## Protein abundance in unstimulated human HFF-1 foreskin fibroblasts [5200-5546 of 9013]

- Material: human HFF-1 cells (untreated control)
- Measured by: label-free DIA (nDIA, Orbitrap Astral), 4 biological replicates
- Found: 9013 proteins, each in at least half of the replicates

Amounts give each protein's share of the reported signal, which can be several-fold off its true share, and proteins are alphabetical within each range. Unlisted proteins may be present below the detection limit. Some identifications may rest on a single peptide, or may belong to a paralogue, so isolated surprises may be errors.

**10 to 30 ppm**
Gene,Protein name
ABAT,"4-aminobutyrate aminotransferase, mitochondrial"
ABCD1,ATP-binding cassette sub-family D member 1
ACOX3,Peroxisomal acyl-coenzyme A oxidase 3
ACSL5,Long-chain-fatty-acid--CoA ligase 5
ADAMTS1,A disintegrin and metalloproteinase with thrombospondin motifs 1
ADCY6,Adenylate cyclase type 6
AGPAT1,1-acyl-sn-glycerol-3-phosphate acyltransferase alpha
ANAPC5,Anaphase-promoting complex subunit 5
ANGPT1,Angiopoietin-1
ANKRD35,Ankyrin repeat domain-containing protein 35
ANKRD54,Ankyrin repeat domain-containing protein 54
APBA2,Amyloid-beta A4 precursor protein-binding family A member 2
ARAP3,"Arf-GAP with Rho-GAP domain, ANK repeat and PH domain-containing protein 3"
ARHGAP10,Rho GTPase-activating protein 10
ARHGEF10L,Rho guanine nucleotide exchange factor 10-like protein
ATE1,Arginyl-tRNA--protein transferase 1
ATG12,Ubiquitin-like protein ATG12
ATG2B,Autophagy-related protein 2 homolog B
ATP9A,Probable phospholipid-transporting ATPase IIA
ATPAF2,ATP synthase mitochondrial F1 complex assembly factor 2
B3GALT6,"Beta-1,3-galactosyltransferase 6"
B9D2,B9 domain-containing protein 2
BBS7,BBSome complex member BBS7
BBX,HMG box transcription factor BBX
BECN1,Beclin-1
BET1,BET1 homolog
BICC1,Protein bicaudal C homolog 1
BICD1,Protein bicaudal D homolog 1
BLOC1S5,Biogenesis of lysosome-related organelles complex 1 subunit 5
BNIP2,BCL2/adenovirus E1B 19 kDa protein-interacting protein 2
BOD1L1,Biorientation of chromosomes in cell division protein 1-like 1
BORCS6,BLOC-1-related complex subunit 6
BPHL,Serine hydrolase BPHL
BPTF,Nucleosome-remodeling factor subunit BPTF
BRI3BP,BRI3-binding protein
BSDC1,BSD domain-containing protein 1
BTAF1,TATA-binding protein-associated factor 172
BTD,Biotinidase
C6orf120,UPF0669 protein C6orf120
C9orf78,Splicing factor C9orf78
CABLES1,CDK5 and ABL1 enzyme substrate 1
CACNA1C,Voltage-dependent L-type calcium channel subunit alpha-1C
CAMKK2,Calcium/calmodulin-dependent protein kinase kinase 2
CAMLG,Guided entry of tail-anchored proteins factor CAMLG
CASD1,N-acetylneuraminate (7)9-O-acetyltransferase
CCDC141,Coiled-coil domain-containing protein 141
CCDC43,Coiled-coil domain-containing protein 43
CCDC91,Coiled-coil domain-containing protein 91
CCDC9B,Coiled-coil domain-containing protein 9B
CCN2,CCN family member 2
CCNL1,Cyclin-L1
CD248,Endosialin
CDA,Cytidine deaminase
CDKAL1,Threonylcarbamoyladenosine tRNA methylthiotransferase
CEP170B,Centrosomal protein of 170 kDa protein B
CES2,Cocaine esterase
CHCHD6,MICOS complex subunit MIC25
CHD1L,Chromodomain-helicase-DNA-binding protein 1-like
CHD8,Chromodomain-helicase-DNA-binding protein 8
CHM,Rab proteins geranylgeranyltransferase component A 1
CHRAC1,Chromatin accessibility complex protein 1
CHRNE,Acetylcholine receptor subunit epsilon
CHURC1,Protein Churchill
CISD1,CDGSH iron-sulfur domain-containing protein 1
CLEC16A,Protein CLEC16A
CLN5,Bis(monoacylglycero)phosphate synthase CLN5
CNOT11,CCR4-NOT transcription complex subunit 11
COA7,Cytochrome c oxidase assembly factor 7
COMMD6,COMM domain-containing protein 6
COQ8B,"Atypical kinase COQ8B, mitochondrial"
COX11,"Cytochrome c oxidase assembly protein COX11, mitochondrial"
CRELD1,Protein disulfide isomerase CRELD1
CRLF3,Cytokine receptor-like factor 3
CROT,Peroxisomal carnitine O-octanoyltransferase
CTDNEP1,CTD nuclear envelope phosphatase 1
CTU2,Cytoplasmic tRNA 2-thiolation protein 2
CXXC5,CXXC-type zinc finger protein 5
DAAM1,Disheveled-associated activator of morphogenesis 1
DCAF13,DDB1- and CUL4-associated factor 13
DCBLD2,"Discoidin, CUB and LCCL domain-containing protein 2"
DCLK1,Serine/threonine-protein kinase DCLK1
DDX49,Probable ATP-dependent RNA helicase DDX49
DDX51,ATP-dependent RNA helicase DDX51
DDX52,Probable ATP-dependent RNA helicase DDX52
DHPS,Deoxyhypusine synthase
DHRSX,Polyprenol dehydrogenase
DHTKD1,2-oxoadipate dehydrogenase complex component E1
DHX37,Probable ATP-dependent RNA helicase DHX37
DIPK2A,Divergent protein kinase domain 2A
DLG5,Disks large homolog 5
DMAP1,DNA methyltransferase 1-associated protein 1
DNAH7,Dynein axonemal heavy chain 7
DNAJC16,DnaJ homolog subfamily C member 16
DNASE1L1,Deoxyribonuclease-1-like 1
DOP1B,Protein DOP1B
DSTYK,Dual serine/threonine and tyrosine protein kinase
DUS2,tRNA-dihydrouridine(20) synthase [NAD(P)+]-like
DYNLT3,Dynein light chain Tctex-type 3
DYRK2,Dual specificity tyrosine-phosphorylation-regulated kinase 2
E2F4,Transcription factor E2F4
ECSIT,"Evolutionarily conserved signaling intermediate in Toll pathway, mitochondrial"
EIF4ENIF1,Eukaryotic translation initiation factor 4E transporter
EPHB3,Ephrin type-B receptor 3
EPHB4,Ephrin type-B receptor 4
EXOSC1,Exosome complex component CSL4
FAM117B,Protein FAM117B
FAM184A,Protein FAM184A
FAM210A,Protein FAM210A
FAM8A1,Protein FAM8A1
FBXO21,F-box only protein 21
FBXO25,F-box only protein 25
FBXO3,F-box only protein 3
FBXO38,F-box only protein 38
FCHSD1,F-BAR and double SH3 domains protein 1
FGD4,"FYVE, RhoGEF and PH domain-containing protein 4"
FIG4,Polyphosphoinositide phosphatase
FNBP1L,Formin-binding protein 1-like
FRG1,Protein FRG1
FRY,Protein furry homolog
FUCA2,Plasma alpha-L-fucosidase
FUT8,"Alpha-(1,6)-fucosyltransferase"
GEMIN2,Gem-associated protein 2
GFM2,"Ribosome-releasing factor 2, mitochondrial"
GNL2,Nucleolar GTP-binding protein 2
GOLM1,Golgi membrane protein 1
GON7,EKC/KEOPS complex subunit GON7
GPATCH8,G patch domain-containing protein 8
GPS2,G protein pathway suppressor 2
GPSM3,G-protein-signaling modulator 3
GTF2H4,General transcription factor IIH subunit 4
H3-3A,Histone H3.3
HABP2,Factor VII-activating protease
HEATR5A,HEAT repeat-containing protein 5A
HELZ,Probable helicase with zinc finger domain
HERC2,E3 ubiquitin-protein ligase HERC2
HEXIM1,Protein HEXIM1
HINT3,Adenosine 5'-monophosphoramidase HINT3
HS2ST1,Heparan sulfate 2-O-sulfotransferase 1
HYI,Putative hydroxypyruvate isomerase
IGFBP5,Insulin-like growth factor-binding protein 5
ILRUN,Protein ILRUN
INAFM2,Putative transmembrane protein INAFM2
INPP5K,Inositol polyphosphate 5-phosphatase K
INTS6,Integrator complex subunit 6
IQSEC1,IQ motif and SEC7 domain-containing protein 1
ISCA1,"Iron-sulfur cluster assembly 1 homolog, mitochondrial"
ITPKC,Inositol-trisphosphate 3-kinase C
ITPR1,"Inositol 1,4,5-trisphosphate-gated calcium channel ITPR1"
JMJD6,Bifunctional arginine demethylase and lysyl-hydroxylase JMJD6
KAT7,Histone acetyltransferase KAT7
KIAA2013,Uncharacterized protein KIAA2013
KIF23,Kinesin-like protein KIF23
KIF7,Kinesin-like protein KIF7
KSR1,Kinase suppressor of Ras 1
L2HGDH,"L-2-hydroxyglutarate dehydrogenase, mitochondrial"
LARP6,La-related protein 6
LDB1,LIM domain-binding protein 1
LGALS3BP,Galectin-3-binding protein
LIN9,Protein lin-9 homolog
LONP2,"Lon protease homolog 2, peroxisomal"
LPCAT4,Lysophospholipid acyltransferase LPCAT4
LPIN3,Phosphatidate phosphatase LPIN3
LRRC37A2/LRRC37A/LRRC37A3,Leucine-rich repeat-containing protein 37A2
LRRC8C,Volume-regulated anion channel subunit LRRC8C
LRWD1,Leucine-rich repeat and WD repeat-containing protein 1
MAD2L2,Mitotic spindle assembly checkpoint protein MAD2B
MANBAL,Protein MANBAL
MARVELD1,MARVEL domain-containing protein 1
MAST2,Microtubule-associated serine/threonine-protein kinase 2
MDC1,Mediator of DNA damage checkpoint protein 1
MDFIC,MyoD family inhibitor domain-containing protein
MEAF6,Chromatin modification-related protein MEAF6
MEN1,Menin
METTL14,N(6)-adenosine-methyltransferase non-catalytic subunit METTL14
MIB1,E3 ubiquitin-protein ligase MIB1
MIER1,Mesoderm induction early response protein 1
MLH1,DNA mismatch repair protein Mlh1
MMGT1,ER membrane protein complex subunit 5
MPHOSPH6,M-phase phosphoprotein 6
MRPS11,Small ribosomal subunit protein uS11m
MSH3,DNA mismatch repair protein Msh3
MSL2,E3 ubiquitin-protein ligase MSL2
MTARC2,Mitochondrial amidoxime reducing component 2
MTM1,Myotubularin
MTMR4,"Phosphatidylinositol-3,5-bisphosphate 3-phosphatase MTMR4"
MTRR,Methionine synthase reductase
MYL5,Myosin light chain 5
MYO10,Unconventional myosin-X
MYO1F,Unconventional myosin-If
NAA20,N-alpha-acetyltransferase 20
NATD1,Protein NATD1
NCOR1,Nuclear receptor corepressor 1
NDUFAF5,"Arginine-hydroxylase NDUFAF5, mitochondrial"
NDUFAF7,"Protein arginine methyltransferase NDUFAF7, mitochondrial"
NEDD1,Protein NEDD1
NEPRO,Nucleolus and neural progenitor protein
NKAP,NF-kappa-B-activating protein
NME6,Nucleoside diphosphate kinase 6
NME7,Nucleoside diphosphate kinase homolog 7
NOP9,Nucleolar protein 9
NPR2,Atrial natriuretic peptide receptor 2
NR2C2,Nuclear receptor subfamily 2 group C member 2
NUDT19,Acyl-coenzyme A diphosphatase NUDT19
NVL,Nuclear valosin-containing protein-like
OBSL1,Obscurin-like protein 1
ODR4,Protein odr-4 homolog
OLFML3,Olfactomedin-like protein 3
OPA3,Optic atrophy 3 protein
PAM,Peptidyl-glycine alpha-amidating monooxygenase
PANK2,"Pantothenate kinase 2, mitochondrial"
PCDHGA11,Protocadherin gamma-A11
PCDHGA9,Protocadherin gamma-A9
PDE4DIP,Myomegalin
PDF,"Peptide deformylase, mitochondrial"
PDPK1,3-phosphoinositide-dependent protein kinase 1
PDZD8,PDZ domain-containing protein 8
PHACTR4,Phosphatase and actin regulator 4
PHYHD1,Phytanoyl-CoA dioxygenase domain-containing protein 1
PI4KB,Phosphatidylinositol 4-kinase beta
PID1,"PTB-containing, cubilin and LRP1-interacting protein"
PIGBOS1,Protein PIGBOS1
PIK3CA,"Phosphatidylinositol 4,5-bisphosphate 3-kinase catalytic subunit alpha isoform"
PIP4P2,"Type 2 phosphatidylinositol 4,5-bisphosphate 4-phosphatase"
PKD1,Polycystin-1
PLPP1,Phospholipid phosphatase 1
PM20D2,Xaa-Arg dipeptidase
POLD3,DNA polymerase delta subunit 3
POLR3D,DNA-directed RNA polymerase III subunit RPC4
PPDPF,Pancreatic progenitor cell differentiation and proliferation factor
PPIL3,Peptidyl-prolyl cis-trans isomerase-like 3
PPOX,Protoporphyrinogen oxidase
PPP1R12B,Protein phosphatase 1 regulatory subunit 12B
PRAG1,Inactive tyrosine-protein kinase PRAG1
PREPL,Prolyl endopeptidase-like
PRIM2,DNA primase large subunit
PRKD2,Serine/threonine-protein kinase D2
PRMT3,Protein arginine N-methyltransferase 3
PRPF38A,Pre-mRNA-splicing factor 38A
PRSS12,Neurotrypsin
PRUNE1,Exopolyphosphatase PRUNE1
PRXL2B,Prostamide/prostaglandin F synthase
PSENEN,Gamma-secretase subunit PEN-2
PTAR1,Protein prenyltransferase alpha subunit repeat-containing protein 1
QRSL1,"Glutamyl-tRNA(Gln) amidotransferase subunit A, mitochondrial"
QSOX2,Sulfhydryl oxidase 2
RAB31,Ras-related protein Rab-31
RACGAP1,Rac GTPase-activating protein 1
RAMACL,RNA guanine-N7 methyltransferase-activating subunit-like protein
RAPGEF1,Rap guanine nucleotide exchange factor 1
RBBP6,E3 ubiquitin-protein ligase RBBP6
RBKS,Ribokinase
RBMS3,"RNA-binding motif, single-stranded-interacting protein 3"
RDH12,Retinol dehydrogenase 12
RING1,E3 ubiquitin-protein ligase RING1
RIOK1,Serine/threonine-protein kinase RIO1
RPP25,Ribonuclease P protein subunit p25
RRP8,Ribosomal RNA-processing protein 8
SAMD8,Sphingomyelin synthase-related protein 1
SAV1,Protein salvador homolog 1
SBNO1,Protein strawberry notch homolog 1
SCARB1,Scavenger receptor class B member 1
SCLY,Selenocysteine lyase
SDC2,Syndecan-2
SDSL,Serine dehydratase-like
SEC23B,Protein transport protein Sec23B
SELENOF,Selenoprotein F
SELENON,Selenoprotein N
SELENOO,"Protein adenylyltransferase SelO, mitochondrial"
SEPHS2,"Selenide, water dikinase 2"
SETDB1,Histone-lysine N-methyltransferase SETDB1
SGCE,Epsilon-sarcoglycan
SGSM2,Small G protein signaling modulator 2
SIAE,Sialate O-acetylesterase
SIDT2,SID1 transmembrane family member 2
SIPA1L3,Signal-induced proliferation-associated 1-like protein 3
SLC25A19,Mitochondrial thiamine pyrophosphate carrier
SLC25A23,Mitochondrial adenyl nucleotide antiporter SLC25A23
SLC25A29,Mitochondrial basic amino acids transporter
SLC39A1,Zinc transporter ZIP1
SLC39A11,Zinc transporter ZIP11
SLC7A6OS,Probable RNA polymerase II nuclear localization protein SLC7A6OS
SLX9,Ribosome biogenesis protein SLX9 homolog
SMG9,Nonsense-mediated mRNA decay factor SMG9
SMURF2,E3 ubiquitin-protein ligase SMURF2
SNCA,Alpha-synuclein
SNX33,Sorting nexin-33
SPECC1,Cytospin-B
SRFBP1,Serum response factor-binding protein 1
ST13P5,Putative protein FAM10A5
STON1,Stonin-1
STRBP,Spermatid perinuclear RNA-binding protein
STS,Steryl-sulfatase
STX16,Syntaxin-16
STYX,Serine/threonine/tyrosine-interacting protein
SUDS3,Sin3 histone deacetylase corepressor complex component SDS3
SYNE2,Nesprin-2
TAF10,Transcription initiation factor TFIID subunit 10
TANK,TRAF family member-associated NF-kappa-B activator
TBC1D4,TBC1 domain family member 4
TCF7L2,Transcription factor 7-like 2
TCP11L2,T-complex protein 11-like protein 2
TDRD7,Tudor domain-containing protein 7
TECPR1,Tectonin beta-propeller repeat-containing protein 1
TELO2,Telomere length regulation protein TEL2 homolog
TFDP1,Transcription factor Dp-1
TFE3,Transcription factor E3
TFIP11,Tuftelin-interacting protein 11
TIMM21,Mitochondrial import inner membrane translocase subunit Tim21
TLL2,Tolloid-like protein 2
TMED8,Protein TMED8
TMEM126B,"Complex I assembly factor TMEM126B, mitochondrial"
TMEM41B,Transmembrane protein 41B
TMEM50A,Transmembrane protein 50A
TOR3A,Torsin-3A
TRAPPC9,Trafficking protein particle complex subunit 9
TRIM38,E3 ubiquitin-protein ligase TRIM38
TRIM5,Tripartite motif-containing protein 5
TRMT6,tRNA (adenine(58)-N(1))-methyltransferase non-catalytic subunit TRM6
TRUB1,Pseudouridylate synthase TRUB1
TTPAL,Alpha-tocopherol transfer protein-like
TTYH3,Protein tweety homolog 3
UBE2D1,Ubiquitin-conjugating enzyme E2 D1
UCKL1,Uridine-cytidine kinase-like 1
UHRF2,E3 ubiquitin-protein ligase UHRF2
URB1,Nucleolar pre-ribosomal-associated protein 1
USP28,Ubiquitin carboxyl-terminal hydrolase 28
USP32,Ubiquitin carboxyl-terminal hydrolase 32
USP34,Ubiquitin carboxyl-terminal hydrolase 34
UTP11,Probable U3 small nucleolar RNA-associated protein 11
UTP25,U3 small nucleolar RNA-associated protein 25 homolog
UTP6,U3 small nucleolar RNA-associated protein 6 homolog
UVRAG,UV radiation resistance-associated gene protein
VIRMA,Protein virilizer homolog
VMA21,Vacuolar ATPase assembly integral membrane protein VMA21
VPS13D,Intermembrane lipid transfer protein VPS13D
WASF1,Actin-binding protein WASF1
WDHD1,WD repeat and HMG-box DNA-binding protein 1
WDR54,WD repeat-containing protein 54
WEE1,Wee1-like protein kinase
WRNIP1,ATPase WRNIP1
ZC3H18,Zinc finger CCCH domain-containing protein 18
ZCCHC8,Zinc finger CCHC domain-containing protein 8
ZER1,Protein zer-1 homolog
ZFP36L1,mRNA decay activator protein ZFP36L1
ZFY,Zinc finger Y-chromosomal protein
ZNF668,Zinc finger protein 668
ZNFX1,NFX1-type zinc finger-containing protein 1